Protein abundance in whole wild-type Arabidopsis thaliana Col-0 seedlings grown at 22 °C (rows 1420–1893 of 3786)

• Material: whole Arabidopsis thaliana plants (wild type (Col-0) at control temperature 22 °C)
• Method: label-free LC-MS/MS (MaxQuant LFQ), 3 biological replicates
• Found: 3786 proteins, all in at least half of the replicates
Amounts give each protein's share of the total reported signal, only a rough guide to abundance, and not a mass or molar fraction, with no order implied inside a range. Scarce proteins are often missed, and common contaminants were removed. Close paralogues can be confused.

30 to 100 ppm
• AAE15 Long-chain-fatty-acid--[acyl-carrier-protein] ligase AEE15, chloroplastic
• ABCE2 ABC transporter E family member 2
• ABCF1 ABC transporter F family member 1
• ACA4 Calcium-transporting ATPase 4, plasma membrane-type
• ACA8 Calcium-transporting ATPase 8, plasma membrane-type
• ACC1 Acetyl-CoA carboxylase 1
• ACD321 Alpha-crystallin domain 32.1
• ACIP1 Ankyrin repeat 30A-like protein (DUF662)
• ACP1 Acyl carrier protein 1, chloroplastic
• ADK2 Adenosine kinase 2
• AGO1 Protein argonaute 1
• AGO4 Protein argonaute 4
• AHA3 ATPase 3, plasma membrane-type
• AHB1 Anaerobic nitrite reductase AHB1
• AIG2B Protein AIG2 B
• AIG2LB AIG2-like protein B
• AKHSDH1 Bifunctional aspartokinase/homoserine dehydrogenase 1, chloroplastic
• AKR4C10 Aldo-keto reductase family 4 member C10
• AKR4C8 Aldo-keto reductase family 4 member C8
• ALB3 Inner membrane protein ALBINO3, chloroplastic
• ALBA1 Alba DNA/RNA-binding protein
• ALDH3F1 Aldehyde dehydrogenase family 3 member F1
• ALPHAC-AD AP-2 complex subunit alpha-2
• AMI1 Amidase 1
• AMY3 Alpha-amylase 3, chloroplastic
• APP2 Aminopeptidase P2
• ARA1 L-arabinokinase
• ARD3 Acireductone dioxygenase 3
• ASP3 Aspartate aminotransferase 3, chloroplastic
• At1g01800 AT1G01800 protein
• At1g02335 Germin-like protein subfamily 2 member 2
• At1g04430 Probable methyltransferase PMT8
• At1g09740 Adenine nucleotide alpha hydrolases-like superfamily protein
• At1g10590 At1g10590/F20B24_1
• At1g14450/At2g02510 NADH dehydrogenase [ubiquinone] 1 beta subcomplex subunit 3-B
• At1g18070 Eukaryotic peptide chain release factor GTP-binding subunit
• At1g18250 Thaumatin-like protein
• At1g18270 Ketose-bisphosphate aldolase class-II family protein
• At1g20050 Probable 3-beta-hydroxysteroid-Delta(8),Delta(7)-isomerase
• At1g21680 DPP6 N-terminal domain-like protein
• At1g22280 Probable protein phosphatase 2C 9
• At1g23430 Peptidase C15, pyroglutamyl peptidase I-like protein
• At1g27020 2-oxoadipate dioxygenase/decarboxylase
• At1g28350 Tyrosine--tRNA ligase 2, cytoplasmic
• At1g29660 GDSL esterase/lipase At1g29660
• At1g33811 GDSL esterase/lipase At1g33811
• At1g47710 Serpin-ZX
• At1g49750 At1g49750
• At1g55090 Glutamine-dependent NAD(+) synthetase
• At1g55450 At1g55450/T5A14_14
• At1g55890 Small ribosomal subunit protein mS78 (rPPR3a)
• At1g56050 Obg-like ATPase 1
• At1g62020 Coatomer subunit alpha-1
• At1g63660 GMP synthase [glutamine-hydrolyzing]
• At1g64680 At1g64680
• At1g67350 At1g67350
• At1g69250 Nuclear transport factor 2 (NTF2) family protein with RNA binding (RRM-RBD-RNP motifs) domain-containing protein
• At1g72550 Phenylalanine--tRNA ligase beta subunit, cytoplasmic
• At1g73110 Ribulose bisphosphate carboxylase/oxygenase activase, chloroplastic
• At1g73650 3-oxo-5-alpha-steroid 4-dehydrogenase (DUF1295)
• At1g76140 Prolyl endopeptidase
• At1g77060 Carboxyvinyl-carboxyphosphonate phosphorylmutase, chloroplastic
• At1g78820 EP1-like glycoprotein 1
• At1g79010 NADH dehydrogenase [ubiquinone] iron-sulfur protein 8-A, mitochondrial
• At2g17340 Damage-control phosphatase At2g17340
• At2g17695 UPF0548 protein At2g17695
• At2g19940 Probable N-acetyl-gamma-glutamyl-phosphate reductase, chloroplastic
• At2g20760 Clathrin light chain 1
• At2g21960 Expressed protein
• At2g25830 Probable transcriptional regulatory protein At2g25830
• At2g34040 Apoptosis inhibitory protein 5 (API5)
• At2g36145 Expressed protein
• At2g37690 phosphoribosylaminoimidazole carboxylase
• At2g45300 3-phosphoshikimate 1-carboxyvinyltransferase, chloroplastic
• At2g45990 AT2G45990 protein
• At3g02770 Putative 4-hydroxy-4-methyl-2-oxoglutarate aldolase 1
• At3g02880 Probable inactive receptor kinase At3g02880
• At3g03100 Probable NADH dehydrogenase [ubiquinone] 1 alpha subcomplex subunit 12
• At3g04830 ER membrane protein complex subunit 2
• At3g05727 Defensin-like protein 204
• At3g06530 Uncharacterized protein At3g06530
• At3g08943 ARM repeat superfamily protein
• At3g13860 Chaperonin CPN60-like 2, mitochondrial
• At3g15090 AT3g15090/K15M2_24
• At3g17940 Aldose 1-epimerase
• AT3G23760.1 Transferring glycosyl group transferase
• At3g26720 Alpha-mannosidase At3g26720
• At3g51140 DnaJ (DUF3353)
• At3g52990 Pyruvate kinase
• At3g53560 Tetratricopeptide repeat (TPR)-like superfamily protein
• At3g57050 Cystathionine beta-lyase, chloroplastic
• At3g59780 Rhodanese/Cell cycle control phosphatase superfamily protein
• At3g61260 Uncharacterized protein At3g61260
• At3g62360 Carbohydrate-binding-like fold
• At4g13180 AT4g13180/F17N18_70
• At4g13360 3-hydroxyisobutyryl-CoA hydrolase-like protein 3, mitochondrial
• At4g13780 Methionine--tRNA ligase, cytoplasmic
• At4g18440 Adenylosuccinate lyase
• At4g24810 Protein kinase superfamily protein
• At4g30010 AT4g30010/F6G3_40
• At4g30140 GDSL esterase/lipase At4g30140
• At4g31340 AT4G31340 protein
• At4g36680 Small ribosomal subunit protein mL103 (rPPR7)
• At4g37550 AT4G37550 protein
• At5g02050 At5g02050
• At5g02940 Putative ion channel POLLUX-like 1
• At5g08650 Translation factor GUF1 homolog, chloroplastic
• At5g10920 Argininosuccinate lyase, chloroplastic
• At5g11420 BIIDXI-like protein At5g11420
• At5g11560 ER membrane protein complex subunit 1
• At5g11840 At5g11840
• At5g14590 Isocitrate dehydrogenase [NADP], chloroplastic/mitochondrial
• At5g16010 3-oxo-5-alpha-steroid 4-dehydrogenase family protein
• At5g19370 Rhodanese-like/PpiC domain-containing protein 12, chloroplastic
• At5g19860 At5g19860
• At5g27390 Tagatose-6-phosphate ketose/aldose isomerase, putative (Mog1/PsbP/DUF1795-like photosystem II reaction center PsbP family protein)
• At5g36230 ARM repeat superfamily protein
• At5g38830 Cysteine--tRNA ligase 2, cytoplasmic
• At5g38940 Germin-like protein subfamily 1 member 11
• At5g44380 Berberine bridge enzyme-like 24
• At5g46580 Pentatricopeptide repeat-containing protein At5g46580, chloroplastic
• At5g47890 NADH dehydrogenase [ubiquinone] 1 alpha subcomplex subunit 2
• At5g53140 Probable protein phosphatase 2C 76
• At5g53850 Probable bifunctional methylthioribulose-1-phosphate dehydratase/enolase-phosphatase E1
• At5g56260 Putative 4-hydroxy-4-methyl-2-oxoglutarate aldolase 3
• At5g59250 D-xylose-proton symporter-like 3, chloroplastic
• At5g64460 Phosphoglycerate mutase-like protein 1
• At5g66330 Leucine-rich repeat (LRR) family protein
• ATJ3 Chaperone protein dnaJ 3
• ATNPC1-2 Patched family protein
• ATP1 Probable pterin-4-alpha-carbinolamine dehydratase, chloroplastic
• ATTI3 Defensin-like protein 194
• BASS2 Sodium/pyruvate cotransporter BASS2, chloroplastic
• BCAT4 Methionine aminotransferase BCAT4
• BGLC3 Glycosyl hydrolase family protein
• BSL1 Serine/threonine-protein phosphatase BSL1
• BXL6 Probable beta-D-xylosidase 6
• BXL7 Probable beta-D-xylosidase 7
• CAP1 Cyclase-associated protein 1
• CAS Exportin-2
• CAT1 Catalase-1
• CAX1/CAX3 Vacuolar cation/proton exchanger 1
• CCD1 Carotenoid 9,10(9',10')-cleavage dioxygenase 1
• CCD4 Probable carotenoid cleavage dioxygenase 4, chloroplastic
• CCT5 T-complex protein 1 subunit epsilon
• CESA1 Cellulose synthase A catalytic subunit 1 [UDP-forming]
• CGLD11 Uncharacterized protein
• CHC2 Clathrin heavy chain 2
• CHI1 Chalcone--flavanone isomerase 1
• CHI3 Probable chalcone--flavanone isomerase 3
• CHL Chloroplastic lipocalin
• CKA2/CKA1 Casein kinase II subunit alpha-2
• CLO 110 kDa U5 small nuclear ribonucleoprotein component CLO
• CLPB3 Chaperone protein ClpB3, chloroplastic
• CLPP2 ATP-dependent Clp protease proteolytic subunit 2, mitochondrial
• CLPT2 ATP-dependent Clp protease ATP-binding subunit CLPT2, chloroplastic
• CLPX1 CLP protease regulatory subunit CLPX1, mitochondrial
• CML27 Probable calcium-binding protein CML27
• CORI3 Cystine lyase CORI3
• COX5B-1 Cytochrome c oxidase subunit 5b-1, mitochondrial
• CP31B RNA-binding protein CP31B, chloroplastic
• CPFTSY Cell division protein FtsY homolog, chloroplastic
• CPSF160 Cleavage and polyadenylation specificity factor subunit 1
• CRB 12S seed storage protein CRB
• CRRSP55 Cysteine-rich repeat secretory protein 55
• CSLC6/CSLC4/CSLC8/… Probable xyloglucan glycosyltransferase 6
• CSLE1 Cellulose synthase-like protein E1
• CSN1 COP9 signalosome complex subunit 1
• CSP1 Cold shock protein 1
• CSP4 Cold shock domain-containing protein 4
• CSY2 Citrate synthase 2, peroxisomal
• CTF2A FAD/NAD(P)-binding oxidoreductase family protein
• CWINV1 Beta-fructofuranosidase, insoluble isoenzyme CWINV1
• CYP19-2 Peptidyl-prolyl cis-trans isomerase CYP19-2
• CYP71B2 Cytochrome P450 71B2
• CYP71B6 Cytochrome P450 71B6
• CYP71B7 Cytochrome P450 71B7
• CYP72A15 Cytochrome P450 72A15
• CYP79F1/CYP79F2 Dihomomethionine N-hydroxylase
• CYP84A1 Cytochrome P450 84A1
• CYP97A3 Protein LUTEIN DEFICIENT 5, chloroplastic
• CYSD2 Bifunctional L-3-cyanoalanine synthase/cysteine synthase D2
• DAPF Diaminopimelate epimerase, chloroplastic
• DBP Remorin
• DDB1A DNA damage-binding protein 1a
• DDI1 Protein DNA-DAMAGE INDUCIBLE 1
• DEGP8 Protease Do-like 8, chloroplastic
• DGR1 Protein DUF642 L-GALACTONO-1,4-LACTONE-RESPONSIVE GENE 1
• DHDPS1 4-hydroxy-tetrahydrodipicolinate synthase 1, chloroplastic
• DHS1 Phospho-2-dehydro-3-deoxyheptonate aldolase 1, chloroplastic
• DIR6/DIR5 Dirigent protein 6
• DJ1B Protein DJ-1 homolog B
• DJ1F DJ-1 protein homolog F
• DJA5 AT4g39960/T5J17_130
• dl3740c HSR201-like protein
• DOX1 Alpha-dioxygenase 1
• DPE1 4-alpha-glucanotransferase DPE1, chloroplastic/amyloplastic
• DRG3 Developmentally-regulated G-protein 3
• DRMH1 Dormancy-associated protein homolog 1
• DRP2A Dynamin-2A
• DRP2B Dynamin-2B
• DSK2B Ubiquitin domain-containing protein DSK2b
• DWF5 7-dehydrocholesterol reductase
• EIF(ISO)4E Eukaryotic translation initiation factor isoform 4E
• EIF2A Eukaryotic translation initiation factor 2 subunit alpha
• EMB1027 Arginine--tRNA ligase, chloroplastic/mitochondrial
• EMB2761 Threonine--tRNA ligase, chloroplastic/mitochondrial 2
• ENODL19 Early nodulin-like protein 19
• ERD10 Dehydrin ERD10
• EXL2 Protein EXORDIUM-like 2
• EXPA1 Expansin-A1
• EXPA6 Expansin-A6
• F14P3.15 Eukaryotic translation initiation factor 3 subunit M
• F15G16.210 Eukaryotic aspartyl protease family protein
• F20M13.250 AT4g38690/F20M13_250
• F26K24.7 F26K24.7 protein
• F4F15.340 AT3g52230/F4F15_340
• F7F23.11 GrpE protein homolog
• FAAH Fatty acid amide hydrolase
• FAH Fumarylacetoacetase
• FAP1 Fatty-acid-binding protein 1
• FAP3 Fatty-acid-binding protein 3, chloroplastic
• FDC1 Ferredoxin C 1, chloroplastic
• FIGL1 ATPase family AAA domain-containing protein FIGL1
• FKBP15-2 Peptidyl-prolyl cis-trans isomerase FKBP15-2
• FLS1 Flavonol synthase/flavanone 3-hydroxylase
• FLU Protein FLUORESCENT IN BLUE LIGHT, chloroplastic
• FMT Clustered mitochondria protein
• FTRA1 Ferredoxin-thioredoxin reductase subunit A1, chloroplastic
• FTSH1 ATP-dependent zinc metalloprotease FTSH 1, chloroplastic
• FUC95A Alpha-L-fucosidase 2
• FYPP1 Phytochrome-associated serine/threonine-protein phosphatase 1
• G6PD2 Glucose-6-phosphate 1-dehydrogenase 2, chloroplastic
• GAL1 Galactokinase
• GAMMA-ADR AP-1 complex subunit gamma-1
• GAMMACA3 Gamma carbonic anhydrase 3, mitochondrial
• GAMMACAL1 Gamma carbonic anhydrase-like 1, mitochondrial
• GAPCP1 Glyceraldehyde-3-phosphate dehydrogenase GAPCP1, chloroplastic
• GC1 Epimerase family protein SDR39U1 homolog, chloroplastic
• GDI1 Guanosine nucleotide diphosphate dissociation inhibitor 1
• GER2 Putative GDP-L-fucose synthase 2
• GET3B ATPase GET3B
• GGH2 Gamma-glutamyl hydrolase 2
• GH3.15 Indole-3-acetic acid-amido synthetase GH3.15
• GLPK Glycerol kinase
• GLXI-LIKE At5g57040
• GLYR2 Glyoxylate/succinic semialdehyde reductase 2, chloroplastic
• GPAT4 Glycerol-3-phosphate 2-O-acyltransferase 4
• GRXC4 Glutaredoxin-C4
• GRXS15 Monothiol glutaredoxin-S15, mitochondrial
• GRXS17 Monothiol glutaredoxin-S17
• GSDA Guanosine deaminase
• GSTU16 Glutathione S-transferase U16
• GSTU17 Glutathione S-transferase U17
• GSTU7 Glutathione S-transferase U7
• GSTZ1 Glutathione S-transferase Z1
• GWD3 Phosphoglucan, water dikinase, chloroplastic
• HCAR 7-hydroxymethyl chlorophyll a reductase, chloroplastic
• HCF101 Fe-S cluster assembly factor HCF101, chloroplastic
• HINT1 Adenylylsulfatase HINT1
• HMGS Hydroxymethylglutaryl-CoA synthase
• HOP1 Hsp70-Hsp90 organizing protein 1
• HSBP Heat shock factor-binding protein
• HSK Homoserine kinase
• HSP70-4 Heat shock 70 kDa protein 4
• HST Shikimate O-hydroxycinnamoyltransferase
• IDH2 Isocitrate dehydrogenase [NAD] regulatory subunit 2, mitochondrial
• IF3-2/IF3-4 Translation initiation factor IF3-2, chloroplastic
• IGMT4 Indole glucosinolate O-methyltransferase 4
• ILA Protein ILITYHIA
• IMPA1 Importin subunit alpha-1
• IPT3 Adenylate isopentenyltransferase 3, chloroplastic
• JAL11 Jacalin-related lectin 11
• KAS2 3-oxoacyl-[acyl-carrier-protein] synthase II, chloroplastic
• KDSA1 2-dehydro-3-deoxyphosphooctonate aldolase 1
• KPNB1 Importin subunit beta-1
• LACS1 Long chain acyl-CoA synthetase 1
• LHCA6 Photosystem I chlorophyll a/b-binding protein 6, chloroplastic
• LOG8 Cytokinin riboside 5'-monophosphate phosphoribohydrolase LOG8
• LPAT1 1-acyl-sn-glycerol-3-phosphate acyltransferase LPAT1, chloroplastic
• LTA3 Dihydrolipoyllysine-residue acetyltransferase component 1 of pyruvate dehydrogenase complex, mitochondrial
• LTPG6 Non-specific lipid transfer protein GPI-anchored 6
• LYSA1 Diaminopimelate decarboxylase 1, chloroplastic
• MAGO Protein mago nashi homolog
• MAP2B Methionine aminopeptidase 2B
• MAP65-1 65-kDa microtubule-associated protein 1
• MBD10 Methyl-CpG-binding domain-containing protein 10
• MDF20.5 Isopentenyl-diphosphate delta-isomerase
• MIF21.11 indole-3-glycerol-phosphate synthase
• MIRO1 Mitochondrial Rho GTPase 1
• MJC20.7 Metal-dependent protein hydrolase
• ML3 MD-2-related lipid-recognition protein 3
• MMI9.18 Plant invertase/pectin methylesterase inhibitor superfamily protein
• MMT1 Methionine S-methyltransferase
• MNJ8.18 AT5g37360/MNJ8_150
• MPK6 Mitogen-activated protein kinase 6
• MRO11.7 GPI-anchored adhesin-like protein
• MRSA2 Peptide methionine sulfoxide reductase A2
• MSBP1 Membrane steroid-binding protein 1
• MTG10.17 ATP-dependent Clp protease ATP-binding subunit
• MTN1 5'-methylthioadenosine nucleosidase
• MUK11.15 Nuclear transport factor 2 (NTF2) family protein
• MVD1 Diphosphomevalonate decarboxylase MVD1, peroxisomal
• MXC17.8 AT5g24690/MXC17_8
• NAA15 N-terminal acetyltransferase A complex auxiliary subunit NAA15
• NAD-ME1 NAD-dependent malic enzyme 1, mitochondrial
• NAD-ME2 NAD-dependent malic enzyme 2, mitochondrial
• ND5 NADH-ubiquinone oxidoreductase chain 5
• ndhM NAD(P)H-quinone oxidoreductase subunit M, chloroplastic
• ndhS NAD(P)H-quinone oxidoreductase subunit S, chloroplastic
• ndhU NAD(P)H-quinone oxidoreductase subunit U, chloroplastic
• NIFS1 Cysteine desulfurase, mitochondrial
• NIT3 Nitrilase 3
• NOL Chlorophyll(ide) b reductase NOL, chloroplastic
• NOP5-2 Probable nucleolar protein 5-2
• NQR ARP protein
• NSF Vesicle-fusing ATPase
• NTF2A Nuclear transport factor 2A
• NTF2B Nuclear transport factor 2B
• OEP163 Outer envelope pore protein 16-3, chloroplastic/mitochondrial
• OEP37 Outer envelope pore protein 37, chloroplastic
• OEP64 Outer envelope protein 64, chloroplastic
• OPT3 Oligopeptide transporter 3
• OST1B Dolichyl-diphosphooligosaccharide--protein glycosyltransferase subunit 1B
• OVA1 Methionine--tRNA ligase, chloroplastic/mitochondrial
• OVA5 Lysine--tRNA ligase, chloroplastic/mitochondrial
• OVA6 Proline--tRNA ligase, chloroplastic/mitochondrial
• OVA7 Serine--tRNA ligase, chloroplastic/mitochondrial
• OVA9 Glutamine--tRNA ligase, cytoplasmic
• P5CSB Delta-1-pyrroline-5-carboxylate synthase B
• P67 Pentatricopeptide repeat-containing protein At4g16390, chloroplastic
• PAB Protein IN CHLOROPLAST ATPASE BIOGENESIS, chloroplastic
• PAP8 Probable plastid-lipid-associated protein 8, chloroplastic
• PAT Bifunctional aspartate aminotransferase and glutamate/aspartate-prephenate aminotransferase
• PATL3 Patellin-3
• PBB2 Proteasome subunit beta type-7-B
• PBD1 Proteasome subunit beta type-2-A
• PBG1 Proteasome subunit beta type-4
• PCS1 Glutathione gamma-glutamylcysteinyltransferase 1
• PDIL1-3 Protein disulfide isomerase-like 1-3
• PDIL1-4 Protein disulfide isomerase-like 1-4
• PDIL2-3 Protein disulfide-isomerase 2-3
• PDS 15-cis-phytoene desaturase, chloroplastic/chromoplastic
• PER23 Peroxidase 23
• PER3 Peroxidase 3
• PEX11C Peroxisomal membrane protein 11C
• PFK1 ATP-dependent 6-phosphofructokinase 1
• PGD1 6-phosphogluconate dehydrogenase, decarboxylating 1, chloroplastic
• PHB1 Prohibitin-1, mitochondrial
• PHB2 Prohibitin-2, mitochondrial
• PHOT2 Phototropin-2
• PHT2-1 Inorganic phosphate transporter 2-1, chloroplastic
• PIP1-5 Probable aquaporin PIP1-5
• PK Pyridoxal kinase
• PMI1 Protein PLASTID MOVEMENT IMPAIRED 1
• PNSL1 Photosynthetic NDH subunit of lumenal location 1, chloroplastic
• PNSL2 Photosynthetic NDH subunit of lumenal location 2, chloroplastic
• PNSL3 Photosynthetic NDH subunit of lumenal location 3, chloroplastic
• PNSL5 Photosynthetic NDH subunit of lumenal location 5, chloroplastic
• PPA4/PPA3 Soluble inorganic pyrophosphatase 4
• PPC3 Phosphoenolpyruvate carboxylase 3
• PPDK Pyruvate, phosphate dikinase 1, chloroplastic
• PPI1 Proton pump-interactor 1
• PRFB1 Peptide chain release factor PrfB1, chloroplastic
• PRMT10 Protein arginine N-methyltransferase PRMT10
• PRMT14 Probable histone-arginine methyltransferase 1.4
• PROC1 Pyrroline-5-carboxylate reductase
• PRP4 Proline-rich protein 4
• PSA2 Protein PHOTOSYSTEM I ASSEMBLY 2, chloroplastic
• PSL5 Probable glucan 1,3-alpha-glucosidase
• PSP Phosphoserine phosphatase, chloroplastic
• PTC52 Protochlorophyllide-dependent translocon component 52, chloroplastic
• PTP1 Protein-tyrosine-phosphatase PTP1
• PU1 Pullulanase 1, chloroplastic
• PUR2 Phosphoribosylamine--glycine ligase, chloroplastic
• PURA1 Transcription factor Pur-alpha 1
• PUX4 Plant UBX domain-containing protein 4
• QPT Nicotinate-nucleotide pyrophosphorylase [carboxylating], chloroplastic
• RABG3A Ras-related protein RABG3a
• RAD23D Ubiquitin receptor RAD23d
• RBCX2 Chaperonin-like RbcX protein 2, chloroplastic
• RBOHD Respiratory burst oxidase homolog protein D
• RBP45B Polyadenylate-binding protein RBP45B
• RD21B Probable cysteine protease RD21B
• RFS6 Probable galactinol--sucrose galactosyltransferase 6
• RHD3 Protein ROOT HAIR DEFECTIVE 3
• RHM3 Trifunctional UDP-glucose 4,6-dehydratase/UDP-4-keto-6-deoxy-D-glucose 3,5-epimerase/UDP-4-keto-L-rhamnose-reductase RHM3
• ROQH At4g31530
• RPL13AD Large ribosomal subunit protein uL13w
• RPL14A Large ribosomal subunit protein eL14z
• RPL9D Large ribosomal subunit protein uL6x
• RPN12A 26S proteasome non-ATPase regulatory subunit 8 homolog A
• rpoC2 DNA-directed RNA polymerase subunit beta''
• RPS7B Small ribosomal subunit protein eS7y
• RPT2 Root phototropism protein 2
• RS40/RS41 Serine/arginine-rich splicing factor RS40
• RSZ22 Serine/arginine-rich splicing factor RSZ22
• RTNLB3 Reticulon-like protein B3
• RTNLB5 Reticulon-like protein B5
• S-ACP-DES6 Stearoyl-[acyl-carrier-protein] 9-desaturase 6, chloroplastic
• SAM2 S-adenosylmethionine synthase 2
• SAMC1 S-adenosylmethionine carrier 1, chloroplastic/mitochondrial
• SAP130B/SAP130A Spliceosome-associated protein 130 B
• SBT1.4 Subtilisin-like protease SBT1.4
• SBT1.8 Subtilisin-like protease SBT1.8
• SCPL34 Serine carboxypeptidase-like 34
• SCPL49 Serine carboxypeptidase-like 49
• SCY1 Preprotein translocase subunit SCY1, chloroplastic
• SDH2-1 Succinate dehydrogenase [ubiquinone] iron-sulfur subunit 1, mitochondrial
• SDH2-2 Succinate dehydrogenase [ubiquinone] iron-sulfur subunit 2, mitochondrial
• SDP Nucleic acid-binding, OB-fold-like protein
• SEC23F Protein transport protein SEC23 F
• SEC24A Protein transport protein SEC24 A
• SELO Selenoprotein O
• SFR2 Galactolipid galactosyltransferase SFR2, chloroplastic
• SKD1 Protein SUPPRESSOR OF K(+) TRANSPORT GROWTH DEFECT 1
• SKIP SNW/SKI-interacting protein
• SLP1 SPFH/Band 7/PHB domain-containing membrane-associated protein family
• SMT2 24-methylenesterol C-methyltransferase 2
• SOT18 Cytosolic sulfotransferase 18
• SOUL-1 SOUL heme-binding family protein
• SOX Sulfite oxidase
• SPP2 Probable sucrose-phosphatase 2
• SPS2 Solanesyl diphosphate synthase 2, chloroplastic
• SQD2 Sulfoquinovosyl transferase SQD2
• SSL10 Protein STRICTOSIDINE SYNTHASE-LIKE 10
• SSU3 3-isopropylmalate dehydratase small subunit 3
• STIC2 Nucleoid-associated protein At2g24020, chloroplastic
• STN7 Serine/threonine-protein kinase STN7, chloroplastic
• STR2 Thiosulfate/3-mercaptopyruvate sulfurtransferase 2
• SUR1 S-alkyl-thiohydroximate lyase SUR1
• SVB At1g56580/F25P12_18
• SYNO Asparagine--tRNA ligase, chloroplastic/mitochondrial
• SYT1 Synaptotagmin-1
• T12H20.10 Phosphoenolpyruvate carboxylase family protein
• T19K24.17 Molybdenum cofactor sulfurase family protein
• T7M13.8 Alpha/beta-Hydrolases superfamily protein
• TATB Sec-independent protein translocase protein TATB, chloroplastic
• TET8 Tetraspanin-8
• THIC Phosphomethylpyrimidine synthase, chloroplastic
• TIC22 Protein TIC 22, chloroplastic
• TIC56 Protein TIC 56, chloroplastic
• TIP2-1 Aquaporin TIP2-1
• TMN1 Transmembrane 9 superfamily member 1
• TOC34 Translocase of chloroplast 34, chloroplastic
• TOM20-2 Mitochondrial import receptor subunit TOM20-2
• TPC1 Two pore calcium channel protein 1
• TPS7 Probable alpha,alpha-trehalose-phosphate synthase [UDP-forming] 7
• TRX3 Thioredoxin H3
• TS2 Threonine synthase 2, chloroplastic
• TUBB7 Tubulin beta-7 chain
• U2B'' U2 small nuclear ribonucleoprotein B''
• UBA2C UBP1-associated protein 2C
• UBC36 Ubiquitin-conjugating enzyme E2 36
• UBP12 Ubiquitin C-terminal hydrolase 12
• UBP6 Ubiquitin carboxyl-terminal hydrolase 6
• UEV1D Ubiquitin-conjugating enzyme E2 variant 1D
• UGP1 UTP--glucose-1-phosphate uridylyltransferase 1
• UGT73C5 UDP-glycosyltransferase 73C5
• UGT74F2 UDP-glycosyltransferase 74F2
• UGT78D2 Flavonol 3-O-glucosyltransferase
• UGT88A1 UDP-glycosyltransferase 88A1
• UPL3 E3 ubiquitin-protein ligase UPL3
• UXS2 UDP-glucuronic acid decarboxylase 2
• VCS Enhancer of mRNA-decapping protein 4
• VHA-B2 V-type proton ATPase subunit B2
• VHA-G1 V-type proton ATPase subunit G1
• VLN2 Villin-2
• VLN4 Villin-4
• WCRKC1 Thioredoxin-like 3-1, chloroplastic
• WHY3 Single-stranded DNA-binding protein WHY3, chloroplastic
• XPO1 Protein EXPORTIN 1A
• Y3IP1 Ycf3-interacting protein 1, chloroplastic
• YCF54 Protein YCF54, chloroplastic